**VIT_00s1372g00020 (GTP-binding protein YPTM2), Vitis vinifera**

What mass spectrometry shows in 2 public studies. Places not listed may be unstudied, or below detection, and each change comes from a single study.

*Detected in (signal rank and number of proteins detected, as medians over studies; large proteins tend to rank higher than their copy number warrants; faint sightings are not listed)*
• leaf petiole; no. 1200 of 3900 (1 study)
• leaf petiole (Vitis vinifera with Grapevine red blotch virus); no. 1300 of 4000 (1 study)
• leaf; no. 1600 of 2900 (1 study)
• young leaf (Vitis vinifera with Grapevine red blotch virus); no. 1400 of 2400 (1 study)
• leaf (Vitis vinifera with Grapevine red blotch virus); no. 1600 of 3000 (1 study)
• young leaf; no. 1500 of 2400 (1 study)

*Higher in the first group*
• veraison vs pre-veraison [berry mesocarp of Niagara Rosada grapevine]: 1.6-fold (n=3)
• post-veraison vs pre-veraison [berry mesocarp of Niagara Rosada grapevine]: 2-fold (n=3)